## Protein abundance in mouse bone marrow-derived macrophages (1 to 395 of 6334)

Bone marrow cells were flushed from the femurs and tibias of C57BL/6J mice and grown for a week in medium conditioned by L929 fibroblasts, which secrete M-CSF and drive the cells to become macrophages. The macrophages were replated, rested overnight, washed and lysed whole for label-free data-independent acquisition mass spectrometry. The samples came from a study testing how database search settings affect false identifications when host and fungal (Candida albicans) proteins are analysed together; only mouse proteins are listed here.

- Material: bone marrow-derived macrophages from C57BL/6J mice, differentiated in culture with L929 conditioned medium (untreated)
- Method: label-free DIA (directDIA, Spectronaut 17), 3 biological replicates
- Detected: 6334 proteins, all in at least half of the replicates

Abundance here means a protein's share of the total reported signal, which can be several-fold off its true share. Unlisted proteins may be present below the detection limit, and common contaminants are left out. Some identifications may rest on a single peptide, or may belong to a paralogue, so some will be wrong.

- Actg1, Actin, cytoplasmic 2 — 5.6%
- H2ac4/H2ac6/H2ac7/…, Histone H2A type 1-B — 3.4%
- Eef1a1, Elongation factor 1-alpha 1 — 1.7%
- H2bc18, Histone H2B type 2-B — 1.3%
- H4c1, Histone H4 — 1.3%
- Prdx1, Peroxiredoxin-1 — 1.2%
- Pkm, Pyruvate kinase PKM — 1%
- Tuba1a, Tubulin alpha-1A chain — 1%
- H3c1, Histone H3.1 — 0.84%
- Lgals3, Galectin-3 — 0.83%
- Gapdh, Glyceraldehyde-3-phosphate dehydrogenase — 0.79%
- S100a4, Protein S100-A4 — 0.79%
- Vim, Vimentin — 0.73%
- Cfl1, Cofilin-1 — 0.72%
- H1-3, Histone H1.3 — 0.67%
- Tubb5, Tubulin beta-5 chain — 0.59%
- Eno1, Alpha-enolase — 0.55%
- Actb, Actin, cytoplasmic 1 — 0.52%
- Rps27a, Ubiquitin-ribosomal protein eS31 fusion protein — 0.52%
- Tubb4b, Tubulin beta-4B chain — 0.51%
- Ctsb, Cathepsin B — 0.49%
- Lgals1, Galectin-1 — 0.45%
- Ctsd, Cathepsin D — 0.44%
- Aldoa, Fructose-bisphosphate aldolase A — 0.43%
- Hspa8, Heat shock cognate 71 kDa protein — 0.42%
- Lcp1, Plastin-2 — 0.42%
- Prdx4, Peroxiredoxin-4 — 0.41%
- Capg, Macrophage-capping protein — 0.41%
- Ppia, Peptidyl-prolyl cis-trans isomerase A — 0.4%
- Pfn1, Profilin-1 — 0.39%
- Rtn4, Reticulon-4 — 0.38%
- Anxa5, Annexin A5 — 0.37%
- Ldha, L-lactate dehydrogenase A chain — 0.36%
- Tubb2a, Tubulin beta-2A chain — 0.36%
- Slc25a5, ADP/ATP translocase 2 — 0.33%
- Nme2, Nucleoside diphosphate kinase B — 0.31%
- Trap1, Heat shock protein 75 kDa, mitochondrial — 0.31%
- Hsp90ab1, Heat shock protein HSP 90-beta — 0.29%
- Ywhab, 14-3-3 protein beta/alpha — 0.29%
- Arpc4, Actin-related protein 2/3 complex subunit 4 — 0.25%
- Gpnmb, Transmembrane glycoprotein NMB — 0.25%
- Idh3g, Isocitrate dehydrogenase [NAD] subunit gamma 1, mitochondrial — 0.24%
- Ptma, Prothymosin alpha — 0.23%
- Anxa1, Annexin A1 — 0.21%
- Hspa5, Endoplasmic reticulum chaperone BiP — 0.21%
- Arhgdia, Rho GDP-dissociation inhibitor 1 — 0.21%
- Cap1, Adenylyl cyclase-associated protein 1 — 0.2%
- Ckb, Creatine kinase B-type — 0.2%
- Calr, Calreticulin — 0.2%
- H1-5, Histone H1.5 — 0.19%
- Eif4a1, Eukaryotic initiation factor 4A-I — 0.19%
- Hsp90b1, Endoplasmin — 0.19%
- Rpl18, Large ribosomal subunit protein eL18 — 0.19%
- Eef1g, Elongation factor 1-gamma — 0.19%
- Pgam1, Phosphoglycerate mutase 1 — 0.18%
- Tmsb4x, Thymosin beta-4 — 0.18%
- Atp5f1a, ATP synthase F(1) complex subunit alpha, mitochondrial — 0.17%
- Rps9, Small ribosomal subunit protein uS4 — 0.17%
- Rpsa, Small ribosomal subunit protein uS2 — 0.17%
- H1-2, Histone H1.2 — 0.16%
- Rps16, Small ribosomal subunit protein uS9 — 0.16%
- Tagln2, Transgelin-2 — 0.16%
- Rps18, Small ribosomal subunit protein uS13 — 0.16%
- Rack1, Small ribosomal subunit protein RACK1 — 0.15%
- Taldo1, Transaldolase — 0.15%
- Anxa2, Annexin A2 — 0.15%
- Rps4x, Small ribosomal subunit protein eS4 — 0.15%
- Actr3, Actin-related protein 3 — 0.15%
- Ctss, Cathepsin S — 0.15%
- Tuba4a, Tubulin alpha-4A chain — 0.15%
- Rab7a, Ras-related protein Rab-7a — 0.15%
- Rpl27a, Large ribosomal subunit protein uL15 — 0.15%
- Ran, GTP-binding nuclear protein Ran — 0.15%
- Rpl6, Large ribosomal subunit protein eL6 — 0.15%
- Rps25, Small ribosomal subunit protein eS25 — 0.15%
- Pgk1, Phosphoglycerate kinase 1 — 0.15%
- Lamp2, Lysosome-associated membrane glycoprotein 2 — 0.15%
- Pdia3, Protein disulfide-isomerase A3 — 0.14%
- Sh3bgrl3, SH3 domain-binding glutamic acid-rich-like protein 3 — 0.14%
- Mif, Macrophage migration inhibitory factor — 0.14%
- Eef2, Elongation factor 2 — 0.14%
- Akr1a1, Aldo-keto reductase family 1 member A1 — 0.14%
- Rdx, Radixin — 0.14%
- Flna, Filamin-A — 0.14%
- Iqgap1, Ras GTPase-activating-like protein IQGAP1 — 0.14%
- Cndp2, Cytosolic non-specific dipeptidase — 0.13%
- Esd, S-formylglutathione hydrolase — 0.13%
- Rpl12, Large ribosomal subunit protein uL11 — 0.13%
- Sod1, Superoxide dismutase [Cu-Zn] — 0.13%
- Cd68, Macrosialin — 0.13%
- Rps3, Small ribosomal subunit protein uS3 — 0.13%
- Clic1, Chloride intracellular channel protein 1 — 0.13%
- Cstb, Cystatin-B — 0.13%
- Gsn, Gelsolin — 0.13%
- Rps15a, Small ribosomal subunit protein uS8 — 0.13%
- Rplp2, Large ribosomal subunit protein P2 — 0.13%
- Tpi1, Triosephosphate isomerase — 0.13%
- Anxa4, Annexin A4 — 0.12%
- Rac1, Ras-related C3 botulinum toxin substrate 1 — 0.12%
- Aldh2, Aldehyde dehydrogenase, mitochondrial — 0.12%
- Itgb2, Integrin beta-2 — 0.12%
- H1-4, Histone H1.4 — 0.12%
- Lyz2, Lysozyme C-2 — 0.12%
- Tln1, Talin-1 — 0.12%
- Tkt, Transketolase — 0.12%
- Mdh1, Malate dehydrogenase, cytoplasmic — 0.11%
- Rpl26, Large ribosomal subunit protein uL24 — 0.11%
- Pcbp1, Poly(rC)-binding protein 1 — 0.11%
- Pgd, 6-phosphogluconate dehydrogenase, decarboxylating — 0.11%
- Serpinb6, Serpin B6 — 0.11%
- Wdr1, WD repeat-containing protein 1 — 0.11%
- Rab11a, Ras-related protein Rab-11A — 0.11%
- Hsp90aa1, Heat shock protein HSP 90-alpha — 0.11%
- Rnh1, Ribonuclease inhibitor — 0.11%
- Ywhah, 14-3-3 protein eta — 0.11%
- S100a6, Protein S100-A6 — 0.11%
- Cltc, Clathrin heavy chain 1 — 0.11%
- Stmn1, Stathmin — 0.11%
- Lamp1, Lysosome-associated membrane glycoprotein 1 — 0.11%
- Rpl13a, Large ribosomal subunit protein uL13 — 0.11%
- Arpc5, Actin-related protein 2/3 complex subunit 5 — 0.11%
- Hspa1b/Hspa1a, Heat shock 70 kDa protein 1B — 0.11%
- Rpl7, Large ribosomal subunit protein uL30 — 0.1%
- Gnai2, Guanine nucleotide-binding protein G(i) subunit alpha-2 — 0.1%
- Rps8, Small ribosomal subunit protein eS8 — 0.1%
- Hnrnpa3, Heterogeneous nuclear ribonucleoprotein A3 — 0.1%
- Arf1, ADP-ribosylation factor 1 — 0.1%
- Myl6, Myosin light polypeptide 6 — 0.1%
- Fabp5, Fatty acid-binding protein 5 — 0.1%
- P4hb, Protein disulfide-isomerase — 0.1%
- Tpm3, Tropomyosin alpha-3 chain — 0.1%
- Rps13, Small ribosomal subunit protein uS15 — 0.099%
- Cotl1, Coactosin-like protein — 0.099%
- Lmna, Prelamin-A/C — 0.098%
- Hint1, Adenosine 5'-monophosphoramidase HINT1 — 0.097%
- Osbpl8, Oxysterol-binding protein-related protein 8 — 0.097%
- S100a10, Protein S100-A10 — 0.097%
- Vat1, Synaptic vesicle membrane protein VAT-1 homolog — 0.095%
- Hnrnpu, Heterogeneous nuclear ribonucleoprotein U — 0.094%
- Rps6, Small ribosomal subunit protein eS6 — 0.094%
- Rpl13, Large ribosomal subunit protein eL13 — 0.094%
- Arpc2, Actin-related protein 2/3 complex subunit 2 — 0.094%
- Canx, Calnexin — 0.093%
- Ptpn6, Tyrosine-protein phosphatase non-receptor type 6 — 0.093%
- Eif3e, Eukaryotic translation initiation factor 3 subunit E — 0.092%
- Msn, Moesin — 0.092%
- Myh9, Myosin-9 — 0.092%
- Rps2, Small ribosomal subunit protein uS5 — 0.091%
- Ywhaz, 14-3-3 protein zeta/delta — 0.09%
- Gusb, Beta-glucuronidase — 0.09%
- Ftl1, Ferritin light chain 1 — 0.09%
- Rpl14, Large ribosomal subunit protein eL14 — 0.09%
- Dpysl2, Dihydropyrimidinase-related protein 2 — 0.089%
- Glud1, Glutamate dehydrogenase 1, mitochondrial — 0.089%
- Efhd2, EF-hand domain-containing protein D2 — 0.088%
- Arpc1b, Actin-related protein 2/3 complex subunit 1B — 0.087%
- Pdia6, Protein disulfide-isomerase A6 — 0.087%
- Vdac2, Non-selective voltage-gated ion channel VDAC2 — 0.086%
- Ncl, Nucleolin — 0.085%
- Arhgdib, Rho GDP-dissociation inhibitor 2 — 0.085%
- Itgam, Integrin alpha-M — 0.084%
- Gdi2, Rab GDP dissociation inhibitor beta — 0.083%
- Rhoa, Transforming protein RhoA — 0.083%
- Gpi, Glucose-6-phosphate isomerase — 0.082%
- Hnrnpa2b1, Heterogeneous nuclear ribonucleoproteins A2/B1 — 0.081%
- Rpl23, Large ribosomal subunit protein uL14 — 0.081%
- Hnrnpk, Heterogeneous nuclear ribonucleoprotein K — 0.08%
- Ahsa1, Activator of 90 kDa heat shock protein ATPase homolog 1 — 0.08%
- Rpl34, Large ribosomal subunit protein eL34 — 0.079%
- Akr1b1, Aldo-keto reductase family 1 member B1 — 0.078%
- Txnrd1, Thioredoxin reductase 1, cytoplasmic — 0.078%
- Cct8, T-complex protein 1 subunit theta — 0.077%
- Hspe1, 10 kDa heat shock protein, mitochondrial — 0.077%
- Slc25a3, Solute carrier family 25 member 3 — 0.076%
- Capza1, F-actin-capping protein subunit alpha-1 — 0.076%
- Snx5, Sorting nexin-5 — 0.076%
- Pabpc1, Polyadenylate-binding protein 1 — 0.076%
- Rpl23a, Large ribosomal subunit protein uL23 — 0.076%
- Rpl17, Large ribosomal subunit protein uL22 — 0.076%
- Mrc1, Macrophage mannose receptor 1 — 0.075%
- Rap1a, Ras-related protein Rap-1A — 0.075%
- Rpl15, Large ribosomal subunit protein eL15 — 0.075%
- Ddost, Dolichyl-diphosphooligosaccharide--protein glycosyltransferase 48 kDa subunit — 0.074%
- Rps10, Small ribosomal subunit protein eS10 — 0.074%
- Slc25a4, ADP/ATP translocase 1 — 0.074%
- Eef1d, Elongation factor 1-delta — 0.074%
- Lrrc59, Leucine-rich repeat-containing protein 59 — 0.073%
- Blvrb, Flavin reductase (NADPH) — 0.073%
- Arpc3, Actin-related protein 2/3 complex subunit 3 — 0.072%
- Rpl4, Large ribosomal subunit protein uL4 — 0.072%
- Aprt, Adenine phosphoribosyltransferase — 0.072%
- Prdx5, Peroxiredoxin-5, mitochondrial — 0.071%
- Pcna, Proliferating cell nuclear antigen — 0.071%
- Rpl9, Large ribosomal subunit protein uL6 — 0.071%
- Rpl8, Large ribosomal subunit protein uL2 — 0.071%
- Psma7, Proteasome subunit alpha type-7 — 0.07%
- Pnp, Purine nucleoside phosphorylase — 0.07%
- Actr2, Actin-related protein 2 — 0.07%
- Atp6v1b1, V-type proton ATPase subunit B, kidney isoform — 0.07%
- Psme1, Proteasome activator complex subunit 1 — 0.07%
- Rab5a, Ras-related protein Rab-5A — 0.069%
- Rpl7a, Large ribosomal subunit protein eL8 — 0.069%
- Por, NADPH--cytochrome P450 reductase — 0.069%
- Erp29, Endoplasmic reticulum resident protein 29 — 0.069%
- Hspa9, Stress-70 protein, mitochondrial — 0.069%
- Cs, Citrate synthase, mitochondrial — 0.069%
- Hnrnpd, Heterogeneous nuclear ribonucleoprotein D0 — 0.069%
- Vcp, Transitional endoplasmic reticulum ATPase — 0.069%
- Srsf1, Serine/arginine-rich splicing factor 1 — 0.068%
- Cyrib, CYFIP-related Rac1 interactor B — 0.068%
- Coro1a, Coronin-1A — 0.068%
- Ppib, Peptidyl-prolyl cis-trans isomerase B — 0.067%
- Ddx39a, ATP-dependent RNA helicase DDX39A — 0.067%
- Tln2, Talin-2 — 0.067%, seen in 2 of 3
- Flnc, Filamin-C — 0.067%
- Vwa5a, von Willebrand factor A domain-containing protein 5A — 0.067%
- Rpl24, Large ribosomal subunit protein eL24 — 0.066%
- Arl8a, ADP-ribosylation factor-like protein 8A — 0.066%
- Capzb, F-actin-capping protein subunit beta — 0.066%
- Lipa, Lysosomal acid lipase/cholesteryl ester hydrolase — 0.065%
- Cdc42, Cell division control protein 42 homolog — 0.065%
- Alox5ap, Arachidonate 5-lipoxygenase-activating protein — 0.065%
- Plec, Plectin — 0.065%
- Rpl10a, Large ribosomal subunit protein uL1 — 0.065%
- Rpn1, Dolichyl-diphosphooligosaccharide--protein glycosyltransferase subunit 1 — 0.064%
- Rpl22, Large ribosomal subunit protein eL22 — 0.064%
- Rpl27, Large ribosomal subunit protein eL27 — 0.064%
- Ywhae, 14-3-3 protein epsilon — 0.064%
- Ptbp1, Polypyrimidine tract-binding protein 1 — 0.063%
- Dbi, Acyl-CoA-binding protein — 0.062%
- Uap1l1, UDP-N-acetylhexosamine pyrophosphorylase-like protein 1 — 0.062%
- Rps11, Small ribosomal subunit protein uS17 — 0.062%
- Fth1, Ferritin heavy chain — 0.061%
- Rpl30, Large ribosomal subunit protein eL30 — 0.061%
- Raly, RNA-binding protein Raly — 0.061%
- Rpl3, Large ribosomal subunit protein uL3 — 0.061%
- Hk3, Hexokinase-3 — 0.061%
- Tubb6, Tubulin beta-6 chain — 0.061%
- Rpl35, Large ribosomal subunit protein uL29 — 0.061%
- Phb1, Prohibitin 1 — 0.061%
- Npc2, NPC intracellular cholesterol transporter 2 — 0.059%
- Ube2v1, Ubiquitin-conjugating enzyme E2 variant 1 — 0.058%
- Cct3, T-complex protein 1 subunit gamma — 0.058%
- Rplp0, Large ribosomal subunit protein uL10 — 0.058%
- Etfb, Electron transfer flavoprotein subunit beta — 0.058%
- Actn1, Alpha-actinin-1 — 0.057%
- Cct2, T-complex protein 1 subunit beta — 0.057%
- Capza2, F-actin-capping protein subunit alpha-2 — 0.057%
- Dab2, Disabled homolog 2 — 0.057%
- Got2, Aspartate aminotransferase, mitochondrial — 0.057%
- Blvra, Biliverdin reductase A — 0.057%
- H1-1, Histone H1.1 — 0.056%
- Rps28, Small ribosomal subunit protein eS28 — 0.056%
- Atp1a3, Sodium/potassium-transporting ATPase subunit alpha-3 — 0.056%
- Cmpk1, UMP-CMP kinase — 0.056%
- Ywhag, 14-3-3 protein gamma — 0.055%
- Samhd1, Deoxynucleoside triphosphate triphosphohydrolase SAMHD1 — 0.055%
- Prdx6, Peroxiredoxin-6 — 0.054%
- Tubb4a, Tubulin beta-4A chain — 0.054%
- Hprt1, Hypoxanthine-guanine phosphoribosyltransferase — 0.054%
- Eif5a, Eukaryotic translation initiation factor 5A-1 — 0.054%
- Hnrnph1, Heterogeneous nuclear ribonucleoprotein H — 0.054%
- H2az1/H2az2, Histone H2A.Z — 0.054%
- Mat2a, S-adenosylmethionine synthase isoform type-2 — 0.054%
- Hspa4, Heat shock 70 kDa protein 4 — 0.054%
- Vapb, Vesicle-associated membrane protein-associated protein B — 0.054%
- Dhrs7, Dehydrogenase/reductase SDR family member 7 — 0.053%
- Psma6, Proteasome subunit alpha type-6 — 0.053%
- Ostf1, Osteoclast-stimulating factor 1 — 0.053%
- H2-D1, H-2 class I histocompatibility antigen, D-B alpha chain — 0.053%
- Eif2s1, Eukaryotic translation initiation factor 2 subunit 1 — 0.053%
- Pld4, 5'-3' exonuclease PLD4 — 0.052%
- Hnrnpab, Heterogeneous nuclear ribonucleoprotein A/B — 0.052%
- Eif4a3, Eukaryotic initiation factor 4A-III — 0.052%
- Tmed10, Transmembrane emp24 domain-containing protein 10 — 0.052%
- Copb2, Coatomer subunit beta' — 0.052%
- Rhog, Rho-related GTP-binding protein RhoG — 0.052%
- Mdh2, Malate dehydrogenase, mitochondrial — 0.052%
- Cyb5r3, NADH-cytochrome b5 reductase 3 — 0.052%
- Prdx2, Peroxiredoxin-2 — 0.052%
- Rps19, Small ribosomal subunit protein eS19 — 0.051%
- Eef1b, Elongation factor 1-beta — 0.051%
- Hcls1, Hematopoietic lineage cell-specific protein — 0.05%
- Asah1, Acid ceramidase — 0.05%
- Hnrnpm, Heterogeneous nuclear ribonucleoprotein M — 0.05%
- Phb2, Prohibitin-2 — 0.05%
- Rpl18a, Large ribosomal subunit protein eL20 — 0.05%
- Cyb5a, Cytochrome b5 — 0.05%
- Rpl35a, Large ribosomal subunit protein eL33 — 0.05%
- Anpep, Aminopeptidase N — 0.05%
- Lmnb1, Lamin-B1 — 0.05%
- Ehd4, EH domain-containing protein 4 — 0.049%
- Fkbp1a, Peptidyl-prolyl cis-trans isomerase FKBP1A — 0.049%
- Gpx1, Glutathione peroxidase 1 — 0.049%
- Ptges3, Prostaglandin E synthase 3 — 0.049%
- Rps7, Small ribosomal subunit protein eS7 — 0.049%
- Snx3, Sorting nexin-3 — 0.049%
- Ckmt2, Creatine kinase S-type, mitochondrial — 0.049%
- Ctsz, Cathepsin Z — 0.049%
- Aldh9a1, 4-trimethylaminobutyraldehyde dehydrogenase — 0.049%
- Rsu1, Ras suppressor protein 1 — 0.049%
- Capn2, Calpain-2 catalytic subunit — 0.048%
- St13, Hsc70-interacting protein — 0.048%
- Park7, Parkinson disease protein 7 homolog — 0.048%
- Atp6v0d1, V-type proton ATPase subunit d 1 — 0.048%
- Psme2, Proteasome activator complex subunit 2 — 0.048%
- Coro1c, Coronin-1C — 0.048%
- Snx2, Sorting nexin-2 — 0.048%
- Psma1, Proteasome subunit alpha type-1 — 0.048%
- Rpl38, Large ribosomal subunit protein eL38 — 0.047%
- Hnrnpc, Heterogeneous nuclear ribonucleoproteins C1/C2 — 0.047%
- Lsp1, Lymphocyte-specific protein 1 — 0.047%
- Isg15, Ubiquitin-like protein ISG15 — 0.047%
- Fermt3, Fermitin family homolog 3 — 0.047%
- Atp1a1, Sodium/potassium-transporting ATPase subunit alpha-1 — 0.047%
- Atp5mf, ATP synthase F(0) complex subunit f, mitochondrial — 0.047%
- Psmb8, Proteasome subunit beta type-8 — 0.046%
- Myl12b, Myosin regulatory light chain 12B — 0.046%
- Pfkfb4, 6-phosphofructo-2-kinase/fructose-2,6-bisphosphatase 4 — 0.046%
- Creg1, Protein CREG1 — 0.046%
- Psmc1, 26S proteasome regulatory subunit 4 — 0.046%
- Cycs, Cytochrome c, somatic — 0.045%
- Pcbp2, Poly(rC)-binding protein 2 — 0.045%
- Pdxk, Pyridoxal kinase — 0.045%
- Eif4a2, Eukaryotic initiation factor 4A-II — 0.045%
- Rps5, Small ribosomal subunit protein uS7 — 0.045%
- Ppp2ca, Serine/threonine-protein phosphatase 2A catalytic subunit alpha isoform — 0.045%
- Calm1/Calm2/Calm3, Calmodulin-1 — 0.045%
- Hspd1, 60 kDa heat shock protein, mitochondrial — 0.045%
- Rab5c, Ras-related protein Rab-5C — 0.045%
- Macroh2a1, Core histone macro-H2A.1 — 0.044%
- Rpl28, Large ribosomal subunit protein eL28 — 0.044%
- Tpm4, Tropomyosin alpha-4 chain — 0.044%
- Atp6v1b2, V-type proton ATPase subunit B, brain isoform — 0.044%
- Rps3a, Small ribosomal subunit protein eS1 — 0.044%
- Hnrnpa1, Heterogeneous nuclear ribonucleoprotein A1 — 0.044%
- Gstm1, Glutathione S-transferase Mu 1 — 0.044%
- Atp6v1a, V-type proton ATPase catalytic subunit A — 0.044%
- Gnb1, Guanine nucleotide-binding protein G(I)/G(S)/G(T) subunit beta-1 — 0.044%
- Anxa7, Annexin A7 — 0.044%
- Ppp2r1a, Serine/threonine-protein phosphatase 2A 65 kDa regulatory subunit A alpha isoform — 0.043%
- Btg3, Protein BTG3 — 0.043%, seen in 2 of 3
- Rpn2, Dolichyl-diphosphooligosaccharide--protein glycosyltransferase subunit 2 — 0.043%
- Elavl1, ELAV-like protein 1 — 0.043%
- Abracl, Costars family protein ABRACL — 0.043%
- Lyn, Tyrosine-protein kinase Lyn — 0.043%
- Esyt1, Extended synaptotagmin-1 — 0.043%
- Ddx5, Probable ATP-dependent RNA helicase DDX5 — 0.043%
- Psmb2, Proteasome subunit beta type-2 — 0.043%
- Anxa3, Annexin A3 — 0.043%
- Pycard, Apoptosis-associated speck-like protein containing a CARD — 0.043%
- G6pdx, Glucose-6-phosphate 1-dehydrogenase X — 0.043%
- Cct6a, T-complex protein 1 subunit zeta — 0.042%
- Basp1, Brain acid soluble protein 1 — 0.042%
- Serbp1, SERPINE1 mRNA-binding protein 1 — 0.042%
- Hexb, Beta-hexosaminidase subunit beta — 0.042%
- Ube2l3, Ubiquitin-conjugating enzyme E2 L3 — 0.042%
- Arid1a, AT-rich interactive domain-containing protein 1A — 0.042%
- Fen1, Flap endonuclease 1 — 0.042%
- Stat1, Signal transducer and activator of transcription 1 — 0.042%
- Rab1a, Ras-related protein Rab-1A — 0.042%
- Gns, N-acetylglucosamine-6-sulfatase — 0.042%
- Pebp1, Phosphatidylethanolamine-binding protein 1 — 0.042%
- Fdps, Farnesyl pyrophosphate synthase — 0.042%
- Atic, Bifunctional purine biosynthesis protein ATIC — 0.042%
- Rpl19, Large ribosomal subunit protein eL19 — 0.042%
- Lgals3bp, Galectin-3-binding protein — 0.041%
- Lgmn, Legumain — 0.041%
- Nap1l1, Nucleosome assembly protein 1-like 1 — 0.041%
- Srsf3, Serine/arginine-rich splicing factor 3 — 0.041%
- Atp5f1b, ATP synthase F(1) complex catalytic subunit beta, mitochondrial — 0.041%
- Uba1, Ubiquitin-like modifier-activating enzyme 1 — 0.041%
- Vdac1, Non-selective voltage-gated ion channel VDAC1 — 0.041%
- Cox6b1, Cytochrome c oxidase subunit 6B1 — 0.04%
- Tpm1, Tropomyosin alpha-1 chain — 0.04%
- Cct4, T-complex protein 1 subunit delta — 0.04%
- Tpt1, Translationally-controlled tumor protein — 0.039%
- Rps20, Small ribosomal subunit protein uS10 — 0.039%
- Mcm5, DNA replication licensing factor MCM5 — 0.039%
- Gnpda1, Glucosamine-6-phosphate deaminase 1 — 0.039%
- Khsrp, Far upstream element-binding protein 2 — 0.039%
- Rpl5, Large ribosomal subunit protein uL18 — 0.039%
- Snx1, Sorting nexin-1 — 0.039%
- Ybx1, Y-box-binding protein 1 — 0.039%
- Rps21, Small ribosomal subunit protein eS21 — 0.039%
- Ehd1, EH domain-containing protein 1 — 0.038%
- Cd14, Monocyte differentiation antigen CD14 — 0.038%
- Mpeg1, Macrophage-expressed gene 1 protein — 0.038%
- Capns1, Calpain small subunit 1 — 0.038%
- Acot7, Cytosolic acyl coenzyme A thioester hydrolase — 0.038%
- Actn4, Alpha-actinin-4 — 0.038%
- Snd1, Staphylococcal nuclease domain-containing protein 1 — 0.038%
- Sri, Sorcin — 0.038%
- Rps12, Small ribosomal subunit protein eS12 — 0.037%
- Atp5po, ATP synthase peripheral stalk subunit OSCP, mitochondrial — 0.037%

Besides the usual cytoskeletal, glycolytic and histone proteins, the top of the list carries typical macrophage proteins: galectin-3, macrophage-capping protein, L-plastin, the lysosomal proteases cathepsin B and D, and the glycoprotein Gpnmb, which is strongly expressed in cultured macrophages. Closely related isoforms share many peptides, so the split of signal between members of the actin, tubulin and histone families is approximate.